== Tor1aip2 – Torsin-1A-interacting protein 2 in Mus musculus [Q8BYU6] ==

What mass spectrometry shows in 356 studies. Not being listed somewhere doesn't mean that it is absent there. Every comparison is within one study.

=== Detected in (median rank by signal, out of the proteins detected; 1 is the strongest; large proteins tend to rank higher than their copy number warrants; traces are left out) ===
- intestine  rank 900 of 7600 (3 studies, 810 to 1800)
- small intestine epithelium  rank 750 of 4200 (2 studies, 640 to 860)
- gonadal white adipocytes  rank 1100 of 7600 (1 study)
- podocytes  rank 1400 of 7400 (1 study)
- hepatoma cells  rank 1500 of 8600 (1 study)
- pancreatic cancer cells  rank 1400 of 7100 (1 study)
- ileum  rank 1400 of 6100 (1 study)
- muscle stem cells  rank 1500 of 6900 (1 study)
- pericytes  rank 1300 of 5000 (1 study)
- pancreatic cancer organoids  rank 1400 of 5100 (1 study)
- hepatocytes  rank 1400 of 5300 (4 studies, 780 to 2200)
- primary hepatocytes  rank 1400 of 4900 (2 studies, 990 to 1900)
- intestinal organoids  rank 1400 of 4600 (3 studies, 1100 to 1800)
- intestinal crypts  rank 1300 of 3800 (2 studies, 880 to 1700)
- tenocytes  rank 1700 of 6200 (1 study)
- N9 microglia  rank 1700 of 6300 (1 study)
- liver-recruited macrophages  rank 1500 of 4600 (1 study)
- cecum  rank 1400 of 4200 (1 study)
- intestinal epithelial cells  rank 1900 of 7300 (1 study)
- colon epithelium (Mus musculus with Citrobacter rodentium)  rank 1800 of 6300 (1 study)
- proximal colon  rank 1800 of 5900 (1 study)
- colon epithelial cells  rank 1600 of 4700 (5 studies, 1100 to 2400)
- pancreatic islets  rank 2000 of 7200 (4 studies, 1300 to 2700)
- ML-1 cells  rank 2000 of 7000 (1 study)
- distal colon  rank 1900 of 6000 (1 study)
- MIN6 cells  rank 1900 of 5600 (2 studies, 760 to 3000)
- GT1-7 cells  rank 1500 of 3700 (1 study)
- liver  rank 1800 of 5100 (77 studies, middle half 1400 to 2000)
- MEF cells  rank 1800 of 5100 (1 study)
- fetal liver HSPCs  rank 1600 of 3800 (1 study)
- mammary tumor cells  rank 1400 of 2700 (1 study)
- small intestine  rank 2100 of 6000 (2 studies, 1700 to 2400)
- small cell lung cancer cells  rank 2100 of 5700 (1 study)
- C2C12 cells  rank 2300 of 7200 (1 study)
- adipose tissue  rank 2200 of 6500 (1 study)
- Pfa1 cells  rank 1800 of 4100 (1 study)
- pancreas  rank 2400 of 7400 (2 studies, 2300 to 2600)
- skeletal muscle fibers  rank 1200 of 1800 (1 study)
- jejunum  rank 2100 of 5400 (3 studies, 1700 to 2700)
- gastric epithelial cells  rank 1900 of 4400 (1 study)
- embryonic fibroblasts  rank 2300 of 6400 (21 studies, middle half 2000 to 2800)
- skeletal muscle  rank 2300 of 6500 (3 studies, 2200 to 2900)
- colon  rank 2300 of 6100 (6 studies, 1600 to 2900)
- cultured microglia  rank 2500 of 7000 (1 study)
- AML12 cells  rank 1900 of 4100 (3 studies, 1300 to 2800)
- C2C12 myotubes  rank 2200 of 5400 (2 studies, 1900 to 2500)
- LM3 cells  rank 2300 of 5800 (1 study)
- lens fiber cells  rank 1400 of 2300 (1 study)
- bone marrow-derived dendritic cells  rank 1500 of 2600 (1 study)
- blastocyst  rank 2000 of 4300 (2 studies, 1600 to 2400)
- CLU177 cells  rank 2000 of 4100 (1 study)
- immortalized bone marrow-derived macrophages  rank 2300 of 5700 (2 studies, 1300 to 3400)
- visceral adipose tissue  rank 2500 of 6300 (2 studies, 2200 to 2800)
- splenic red pulp macrophages  rank 2600 of 6400 (1 study)
- liver endothelial cells  rank 2000 of 4100 (1 study)
- bone marrow-derived dendritic cells (Mus musculus with Murine coronavirus)  rank 1600 of 2600 (1 study)
- fibroblasts  rank 2600 of 6400 (2 studies, 2400 to 2900)
- subcutaneous adipose tissue  rank 2600 of 6200 (2 studies, 2500 to 2600)
- cortical astrocytes  rank 2700 of 6500 (1 study)
- bone marrow-derived macrophages  rank 2600 of 6200 (8 studies, middle half 2300 to 3000)
- IMG microglial cells  rank 2900 of 7700 (2 studies, 2900 to 3000)
- sciatic nerve  rank 2800 of 7000 (3 studies, 2000 to 3900)
- forebrain  rank 2900 of 7600 (1 study)
- aorta  rank 2300 of 4800 (1 study)
- skin fibroblasts  rank 2500 of 5400 (1 study)
- liver sinusoidal endothelial cells  rank 2700 of 6500 (1 study)
- mIMCD-3 cells  rank 2400 of 5100 (2 studies, 2300 to 2500)
- neural stem cells  rank 2800 of 6500 (2 studies, 2000 to 3600)
- Th17 cells  rank 2700 of 6000 (1 study)
- alveolar macrophages  rank 2200 of 4000 (1 study)
- peritoneal macrophages  rank 2900 of 6800 (1 study)
- brown adipose tissue  rank 2700 of 6000 (5 studies, 1900 to 3100)
- CGR8 cells  rank 2700 of 6000 (1 study)
- KP-1 cells  rank 2100 of 3600 (1 study)
- BMA3.1A7 cells  rank 2600 of 5500 (1 study)
- lymph node fibroblastic reticular cells  rank 1900 of 2800 (1 study)
- primary myoblasts  rank 2500 of 5000 (2 studies, 2100 to 3000)
- bEnd.3 cells  rank 2600 of 5300 (2 studies, 2400 to 2800)
- epididymal white adipose tissue  rank 2500 of 4800 (5 studies, 1300 to 2800)
- LLC cells  rank 2700 of 5500 (1 study)
- J774A.1 cells  rank 2800 of 5900 (1 study)
- soleus muscle  rank 2500 of 4900 (4 studies, 1800 to 3000)
- thoracic aorta  rank 3200 of 7900 (1 study)
- quadriceps muscle  rank 2400 of 4200 (2 studies, 2000 to 2800)
- glomerulus  rank 2900 of 6200 (4 studies, 1400 to 5200)
- large intestine  rank 3200 of 7300 (1 study)
- lung tumor  rank 2800 of 5500 (1 study)
- gonadal adipose tissue  rank 3000 of 6400 (1 study)
- NIH-3T3 cells  rank 3100 of 6800 (3 studies, 2500 to 3400)
- Paneth cells (Mus musculus with Salmonella enterica)  rank 2600 of 4600 (1 study)
- embryonic stem cells  rank 2700 of 5000 (21 studies, middle half 2400 to 3200)
- astrocytes  rank 3100 of 6800 (2 studies, 2500 to 3800)
- MH22a cells  rank 3000 of 6300 (1 study)
- macrophages  rank 2800 of 5500 (2 studies, 2400 to 3300)
- peritoneal mast cells  rank 2700 of 4700 (1 study)
- kidney tubules  rank 3000 of 6100 (2 studies, 2500 to 3600)
- spinal cord macrophages  rank 3600 of 8400 (1 study)
- spinal cord neural stem cells  rank 2900 of 5400 (1 study)
- Paneth cells  rank 2700 of 4600 (1 study)
- lung adenocarcinoma cells  rank 2900 of 5500 (1 study)
- preosteoclasts  rank 2900 of 5600 (1 study)
- stomach  rank 3500 of 7700 (3 studies, 2100 to 3800)
- peritoneal exudate cells  rank 2700 of 4700 (1 study)
- RAW264.7 cells  rank 3100 of 6200 (1 study)
- BV-2 cells  rank 3100 of 6200 (3 studies, 2300 to 3800)
- subcutaneous white adipose tissue  rank 3200 of 6100 (3 studies, 2600 to 3800)
- Y1 cells  rank 2400 of 3400 (1 study)
- lung  rank 3200 of 6300 (13 studies, middle half 2600 to 3600)
- iKras PDAC cells  rank 2900 of 5100 (1 study)
- Hepa 1-6 cells  rank 3200 of 6100 (2 studies, 2900 to 3500)
- dorsal root ganglion  rank 3800 of 8800 (2 studies, 2400 to 5300)
- spleen  rank 3700 of 8100 (7 studies, 2300 to 5400)
- blood progenitor cells  rank 3700 of 8300 (1 study)
- brain endothelial cells  rank 3100 of 5500 (3 studies, 2000 to 3800)
- spinal cord stem cell cultures  rank 2900 of 4900 (1 study)
- mast cells  rank 3400 of 6600 (1 study)
- MutuDC cells  rank 3300 of 6400 (1 study)
- heart  rank 3200 of 5700 (4 studies, 2500 to 3900)
- sperm  rank 2800 of 4600 (2 studies, 2800 to 2900)
- ovary  rank 3500 of 6900 (2 studies, 3000 to 4000)
- nucleus pulposus  rank 2800 of 4300 (1 study)
- retinal progenitor cells  rank 2900 of 4700 (1 study)
- heart left ventricle  rank 2900 of 4600 (2 studies)
- CD4+ T cells  rank 3400 of 6100 (3 studies, 3100 to 4400)
- kidney glomerulus  rank 4000 of 8800 (1 study)
- diaphragm  rank 3400 of 6100 (1 study)
- glomeruli  rank 4300 of 9700 (1 study)
- gastruloids  rank 3100 of 5000 (1 study)
- neocortex  rank 3200 of 5100 (1 study)
- microglia  rank 3700 of 6700 (6 studies, 2900 to 4200)
- lung neutrophils  rank 2900 of 4200 (1 study)
- calvarial osteoblasts  rank 3200 of 4800 (1 study)
- pluripotent stem cells  rank 3800 of 7000 (1 study)
- B16 cells  rank 3500 of 5600 (1 study)
- colon (Mus musculus with Citrobacter rodentium)  rank 3200 of 4700 (1 study)
- B16-F10 cells  rank 4100 of 7400 (1 study)
- lung fibroblasts  rank 4000 of 7100 (1 study)
- Neuro-2a cells  rank 4100 of 7200 (2 studies, 3700 to 4500)
- kidney  rank 3900 of 6700 (11 studies, middle half 2800 to 4000)
- bone marrow  rank 4200 of 7600 (2 studies, 4100 to 4400)
- NSC-34 cells  rank 3900 of 6300 (1 study)
- embryonic cerebral cortex  rank 3800 of 6200 (2 studies, 3100 to 4600)
- hippocampus  rank 4100 of 6800 (3 studies, 3500 to 4500)
- CD8+ T cells  rank 4300 of 7700 (3 studies, 4100 to 4900)
- embryo head  rank 4300 of 7400 (1 study)
- right ventricle  rank 3500 of 5100 (1 study)
- cortex  rank 4100 of 6700 (1 study)
- Th2 cells  rank 4400 of 7200 (2 studies, 4200 to 4700)
- E0771 cells  rank 4100 of 6000 (1 study)
- round spermatids  rank 4400 of 7000 (1 study)
- cerebral cortex  rank 4600 of 7000 (1 study)
- thymus  rank 4900 of 8000 (1 study)
- brain  rank 4600 of 6800 (4 studies, 2600 to 6800)
- bone marrow inflammatory monocytes  rank 4600 of 6700 (1 study)
- testis  rank 5500 of 8600 (3 studies, 4900 to 5900)
- T cells  rank 5200 of 7400 (1 study)
- thalamus  rank 6000 of 8800 (1 study)

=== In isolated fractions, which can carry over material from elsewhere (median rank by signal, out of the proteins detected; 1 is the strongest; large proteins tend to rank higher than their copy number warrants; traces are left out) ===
- adipocytes, extracellular vesicles  rank 320 of 1800 (1 study)
- intestine, integral membranes  rank 370 of 1900 (1 study)
- primary hepatocytes, insoluble fraction  rank 400 of 2200 (1 study)
- hepatic stellate cells, membranes  rank 650 of 3900 (1 study)
- small intestinal epithelial cells, membranes  rank 980 of 6400 (1 study)
- 8661 pancreatic cancer cells, culture medium  rank 640 of 2600 (1 study)
- J774 macrophages, light membranes  rank 740 of 3100 (1 study)
- liver, mitochondria  rank 710 of 2700 (1 study)
- bone marrow, membranes  rank 1400 of 8900 (1 study)
- intestinal organoids, mitochondria  rank 780 of 2700 (1 study)
- liver, nuclear extract  rank 1400 of 6500 (1 study)
- liver, cytoplasm  rank 1500 of 6600 (1 study)
- brain microvessels, microvascular fragments  rank 2300 of 9100 (1 study)
- C2C12 cells, cytoplasm  rank 2000 of 6900 (1 study)

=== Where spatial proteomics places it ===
- endoplasmic reticulum  cortical neurons, primary neurons

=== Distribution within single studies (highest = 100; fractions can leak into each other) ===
- lung 100, kidney 22, spleen 6, thymus 3
- cultured microglia 100, BV-2 cells 63, microglia 41
- liver 100, kidney 51, brain 33
- small intestine 100, liver 83, gonadal adipose tissue 56, large intestine 55, down to brain 19
- fractions of neural stem cells: nucleus 100, whole 99, cytosol 28
- fractions of 4T1 cells: motile vesicles 100, 2800 g pellet 66, blebbisomes 47, large extracellular vesicles 17, down to small extracellular vesicles 5

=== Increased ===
- activated vs naive [primary B cells from mouse lymph nodes]: 8.4x (n=3)
- LPS and IL-4 (24 h) vs naive [CD19+ B cells sorted from lymph nodes of adult C57BL/6 mice]: 3.7x (n=3)
- anti-CD40 + IL-4 (40 h) vs naive [B cells purified from lymph nodes of adult C57BL/6 mice]: 2.5x (n=3)
- anti-IgM (40 h) vs naive [B cells purified from lymph nodes of adult C57BL/6 mice]: 2.1x (n=3)
- anti-IgM + anti-CD40 (40 h) vs naive [B cells purified from lymph nodes of adult C57BL/6 mice]: 2.1x (n=3)
- anti-IgM + anti-CD40 + IL-4 (40 h) vs naive [B cells purified from lymph nodes of adult C57BL/6 mice]: 2.4x (n=3)
- anti-IgM + IL-4 (40 h) vs naive [B cells purified from lymph nodes of adult C57BL/6 mice]: 3x (n=3)
- blastocyst vs full-grown oocyte [blastocysts from C57BL/6J female x PWK/PhJ male mice, cultured in vitro from 8-cell embryos vs full-grown oocytes of C57BL/6J female mice]: quantified only in Blastocyst (n=2)
- Compound 27 Elovl1 inhibitor (5 days) vs vehicle [cytoplasmic fraction of bone marrow cells from INR leukemic mice co-cultured with bone marrow endothelial cells]: 1.7x (n=3)
- LPS (10 ng/ml, 24 h) vs untreated [bone marrow-derived macrophages differentiated in vitro with M-CSF from C57BL/6J mice]: 1.6x (n=4)
- diet-induced obesity (high-fat diet) vs normal chow control [brown adipose tissue of adult male C57BL/6J mice]: 1.7x (n=6)
- CD3/CD28 stimulation for 48 h vs not stimulated, Foxk1 knockout [CD8+ T cells from wild-type mice]: 3.1x (n=4)
- wild-type C. rodentium-attached cells (6 dpi) vs uninfected [EpCAM+ colonic epithelial cells sorted from distal colon of C57BL/6 mice]: 1.4x (n=3)
- CRM12 C. rodentium-attached cells (6 dpi) vs uninfected [EpCAM+ colonic epithelial cells sorted from distal colon of C57BL/6 mice]: 1.4x (n=3)
- C. rodentium-attached vs non-attached cells, wild-type infection at 6 dpi [EpCAM+ colonic epithelial cells sorted from distal colon of C57BL/6 mice]: 1.5x (n=3)
- C. rodentium-attached vs non-attached cells, CRM12 infection at 6 dpi [EpCAM+ colonic epithelial cells sorted from distal colon of C57BL/6 mice]: 1.5x (n=3)
- lysolecithin lesion at 7 dpi vs no injection [corpus callosum of mice]: quantified only in 7 dpi (n=4)
- lysolecithin lesion at 14 dpi vs no injection [corpus callosum of mice]: quantified only in 14 dpi (n=5)
- 4 weeks high-fat diet then 4 weeks chow vs 8 weeks regular chow [epididymal visceral white adipose tissue of mice]: 2.6x (n=5)
- Rbm20 knockout vs wild type [NP-40 soluble fraction of left ventricles of 14-17 week old mice]: 1.4x (n=4)
- 6-AN/Cys@ZIF-8 (24 h) vs untreated [mouse Hepa1-6 hepatoma cells]: 1.5x (n=4)
- differentiated enterocyte-like state (Wnt inhibition with IWP-2) vs crypt-like state (Wnt stimulation with CHIR99021) [mini-gut organoids grown from mouse Lgr5+ intestinal stem cells in Matrigel]: 2.3x (n=3)
- differentiated (Wnt inhibition, IWP-2) vs crypt-like (Wnt stimulation, CHIR99021) [mini-gut organoids grown in Matrigel from mouse Lgr5+ intestinal stem cells]: 2.3x (n=3)
- sepsis-associated acute kidney injury vs sepsis without kidney injury, both 24 h after LPS [kidney of adult male C57BL/6 mice]: 1.6x (n=6)
- Apc/Smad4 intestinal cancer cachexia vs wild-type littermates, males [liver of C57BL/6N-background mice]: 1.4x (n=2)
- NPLC0393 vs no NPLC0393, both with CCl4 [liver of male C57BL/6 mice]: 1.4x (n=3)
- hepatocyte Tsc1 knockout with RagA GTP vs wild type [livers of adult female mice after 24 h fasting]: 1.4x (n=4)
- hepatocyte-specific Atg7 knockout vs control [cytoplasmic fraction of livers from 3-month-old C57BL/6 mice]: 2.4x
- hepatocyte Atg7 knockout with p62 T352A vs control [cytoplasmic fraction of livers from 3-month-old C57BL/6 mice]: 1.9x
- 450 mOsm/l medium vs 350 mOsm/l control, both at 37 °C [quiescent primary lung fibroblasts from mice, grown to confluence in culture]: 1.3x (n=2)
- LPS (100 ng/ml, 24 h) vs untrained [macrophages differentiated in culture from mouse Hoxb8 progenitors with M-CSF]: 2.5x (n=4)
- poly(I:C) (10 µg/ml, 24 h) vs untrained [macrophages differentiated in culture from mouse Hoxb8 progenitors with M-CSF]: 2.7x (n=4)
- osmotic stress (sucrose 450 mosm/L, 24 h) vs control medium, both mock transfected [mouse embryonic fibroblast (MEF) cells]: 2.7x (n=5)
- osmotic stress (sucrose 450 mosm/L, 24 h) vs control medium, both Bpgm knockdown [mouse embryonic fibroblast (MEF) cells]: 2.8x (n=5)
- CpG vs mock [MutuDC dendritic cell line from mouse]: 1.6x (n=3)
- valinomycin vs vehicle [mouse NIH-3T3 fibroblasts]: quantified only in Valinomycin (n=3)
- IFN-γ and LPS (24 h) vs untreated [mouse RAW264.7 macrophage cell line]: 3.7x (n=3, technical repeats)
- round spermatids vs late diplotene spermatocytes [sorted male germ cells from mouse testis]: 20x (n=3)
- hypoxia vs normoxia, wild type [murine T cells]: 1.7x (n=4)

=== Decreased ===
- trametinib plus nintedanib (3 days) vs untreated [secreted proteins in concentrated culture supernatant of mouse 9091 pancreatic cancer cells]: 1.8x (n=3)
- trametinib plus nintedanib (7 days) vs untreated [secreted proteins in concentrated culture supernatant of mouse 9091 pancreatic cancer cells]: 3.1x (n=3)
- cycloheximide vs none, during 4.5 h anti-CD3 restimulation, Usp30 knockout [in vitro activated cytotoxic T lymphocytes from mouse, maintained in IL-2]: 1.7x (n=4)
- 48 h of epiblast-like cell induction vs untreated [mouse embryonic stem cells (E14TG2a) differentiated towards epiblast-like cells]: 1.6x (n=4)
- 72 h of epiblast-like cell induction vs untreated [mouse embryonic stem cells (E14TG2a) differentiated towards epiblast-like cells]: 1.8x (n=4)
- epiblast-like stem cells (72 h) vs 2iL ground state [mouse E14Tg2a embryonic stem cells]: 2.1x (n=3)
- 2iL to serum/LIF for 1 day vs 2iL [mouse E14Tg2a embryonic stem cells]: 1.8x (n=3)
- 2iL to serum/LIF for 3 days vs 2iL [mouse E14Tg2a embryonic stem cells]: 1.9x (n=3)
- Elp3 knockout vs control, both DMSO [mouse EPP2 pancreatic cancer cells with doxycycline-induced Cas9]: 1.6x (n=5)
- Elp3 knockout vs control, both with 50 nM rapamycin [mouse EPP2 pancreatic cancer cells with doxycycline-induced Cas9]: 1.6x (n=5)
- medium from Atg7 knockout adipocytes vs medium from wild type adipocytes, both on high-fat diet [medium conditioned for 24 h by gonadal white adipose tissue adipocytes from high-fat-diet-fed mice]: 1.6x (n=4)
- CCDC134 knockout vs control sgRen [Hoxb8-immortalized myeloid progenitors from C57BL/6 mice differentiated into macrophages in culture]: 1.5x (n=4)
- 32 °C vs 37 °C, both in 350 mOsm/l medium [quiescent primary lung fibroblasts from mice, grown to confluence in culture]: 1.3x (n=2)
- BB94 vs DMSO [conditioned medium of cultured pancreatic cancer cells derived from KPCP mouse tumors]: 1.7x (n=3)

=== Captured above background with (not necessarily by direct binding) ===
- ATG7(2) pull-down vs empty vector pull-down [anti-FLAG pull-downs from Atg7 knockout mouse embryonic fibroblasts]: 2.7x (n=3)
- TurboID pull-down vs general negative control [TurboID streptavidin pull-downs from mouse embryonic fibroblast cells]: 2.2x (n=5)

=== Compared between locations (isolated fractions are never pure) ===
- MoVes vs small EVs [extracellular vesicles from mouse 4T1 breast cancer cells]: 22x higher (n=3)
- MoVes vs large EVs [extracellular vesicles from mouse 4T1 breast cancer cells]: 5.2x higher (n=3)
- brain capillary fraction vs whole brain lysate [Mus musculus]: 5.8x higher (n=4)
- kidney vs brain [Mus musculus]: 1.5x higher (n=2)
- kidney vs liver, ZT4 [Mus musculus nuclear extract]: 3.6x lower (n=3)
- kidney vs liver, ZT7 [Mus musculus nuclear extract]: 1.8x lower (n=3)
- kidney vs liver, ZT10 [Mus musculus nuclear extract]: 2.6x lower (n=3)
- liver vs brain [Mus musculus]: 3x higher (n=2)
- lung vs kidney [Mus musculus]: 4x higher (n=3)
- lung vs liver [Mus musculus membranes]: 2x lower (n=3)
- lung vs liver, ZT10 [Mus musculus nuclear extract]: 2x lower (n=3)
- nucleus vs cytosol [mouse neural stem cells]: 3.5x higher (n=4)
- epithelial cell-enriched fraction vs whole jejunum tissue [Mus musculus]: 2.5x higher (n=9)

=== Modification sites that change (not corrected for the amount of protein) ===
- S15 phosphorylation (Q8BYU6): human ULK1 re-expression vs vector control, both starved in HBSS [ULK1/ULK2 double knockout mouse embryonic fibroblasts]: 11x higher (n=5)